Title: Danio rerio parp1 Poly [ADP-ribose] polymerase 1 [Q5RHR0]

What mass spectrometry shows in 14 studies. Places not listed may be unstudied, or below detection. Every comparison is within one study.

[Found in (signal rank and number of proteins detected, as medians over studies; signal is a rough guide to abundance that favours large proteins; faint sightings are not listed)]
• sperm — rank 24 of 4700 (1 study)
• retina — rank 130 of 1300 (1 study)
• testis — rank 190 of 1100 (1 study)
• embryo — rank 750 of 5700 (2 studies, 410 to 1100)
• PAC2 cells — rank 880 of 6400 (1 study)
• brain — rank 500 of 800 (1 study)
• larva — rank 710 of 1300 (3 studies, 620 to 830)
• endothelial cells — rank 950 of 2000 (1 study)
• liver — rank 1800 of 5200 (1 study)
• larval trunk — rank 2100 of 5700 (1 study)
• atrium — rank 2900 of 5300 (1 study)
• ventricle — rank 2900 of 5000 (1 study)

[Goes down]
• day 28 (late stationary phase) vs day 4 (early exponential phase), in zebrafish PAC2 embryonic cell line cultured cells: 1.6x (n=3)

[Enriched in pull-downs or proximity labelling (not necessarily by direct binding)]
• AHA-labeled (4 mM, 48 h) vs unlabeled control, in BONCAT (DBCO-agarose click) pull-downs from whole zebrafish larvae: 8.7x (n=3)